**Staphylococcus aureus Pesticidal crystal protein Cry22Aa Ig-like domain-containing protein (SAOUHSC_01005)**

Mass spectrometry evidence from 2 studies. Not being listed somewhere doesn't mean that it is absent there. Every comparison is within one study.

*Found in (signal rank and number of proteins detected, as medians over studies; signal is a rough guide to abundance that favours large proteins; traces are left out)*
• cultured cells — #1100 of 1600 (1 study)

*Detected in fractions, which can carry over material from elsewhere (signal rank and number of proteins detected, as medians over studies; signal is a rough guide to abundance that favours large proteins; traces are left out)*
• cultured cells, culture medium — #170 of 590 (1 study)

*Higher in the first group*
• sorafenib (1.5 µM) vs DMSO [culture supernatant of Staphylococcus aureus NCTC 8325 cells]: 3.6x (n=4)
• sorafenib vs control analog SFN-C [culture supernatant of Staphylococcus aureus NCTC 8325 cells]: 3.1x (n=4)